## Lebercilin (Lca5) in Mus musculus

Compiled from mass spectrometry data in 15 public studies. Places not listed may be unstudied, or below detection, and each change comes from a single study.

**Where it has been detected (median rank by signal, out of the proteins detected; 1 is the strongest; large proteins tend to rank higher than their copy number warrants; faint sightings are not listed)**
NIH-3T3 cells  no. 3700 of 6800 (1 study)
intestine  no. 4100 of 8000 (1 study)
retina  no. 3800 of 6500 (4 studies, 2900 to 4700)
embryonic stem cells  no. 4200 of 7200 (1 study)
posterior presomitic mesoderm  no. 4400 of 7400 (1 study)
anterior presomitic mesoderm  no. 5100 of 7500 (1 study)

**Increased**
72 h of epiblast-like cell induction vs untreated — mouse embryonic stem cells (E14TG2a) differentiated towards epiblast-like cells — 2.1x (n=4)
early pachytene vs zygotene spermatocytes — sorted male germ cells from mouse testis — quantified only in Early pachytene (n=3)

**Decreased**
DSS colitis day 80 vs healthy — decellularized extracellular matrix of colon from mice — 6.8x (n=5)
round spermatids vs late diplotene spermatocytes — sorted male germ cells from mouse testis — 2.7x (n=3)

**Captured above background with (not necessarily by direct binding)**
Homer1 intrabody-TurboID vs control TurboID — biotinylated proteins captured from hippocampal CA1 pyramidal neurons of mice — quantified only in Homer1-TurboID (n=4)
cilia-targeted BioID2 vs BioID2 alone, both wild type — streptavidin pull-downs from biotin-labelled mouse IMCD3 cells — 9.7x (n=6, technical repeats)
cilia-targeted BioID2 vs BioID2 alone, in Dlg1 knockout cells — streptavidin pull-downs from mouse IMCD3 cells expressing BioID2 fusion constructs — 2x (n=6, technical repeats)

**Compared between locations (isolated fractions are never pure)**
outer nuclear layer vs photoreceptor segments, in control mice — Mus musculus — 1.8x lower (n=6)

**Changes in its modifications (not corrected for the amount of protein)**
S537 and/or S543 phosphorylation (Q80ST9): 4OHT induction of cRAF-ErT2 (2 h) vs non-induced, both with DMSO — Erk1-knockout, Erk2-null mouse embryonic stem cells expressing analogue-sensitive Erk2 Q103A and inducible cRAF-ErT2 — 2.2x higher (n=3)
S537 and/or S543 phosphorylation (Q80ST9): 1-NM-PP1 vs DMSO pretreatment, both with 4OHT induction — Erk1-knockout, Erk2-null mouse embryonic stem cells expressing analogue-sensitive Erk2 Q103A and inducible cRAF-ErT2 — 2.2x lower (n=3)
S7 phosphorylation (Q80ST9): chronic insulin vs untreated, both insulin-stimulated — mouse 3T3-L1 adipocytes differentiated in culture — 3.2x higher (n=4)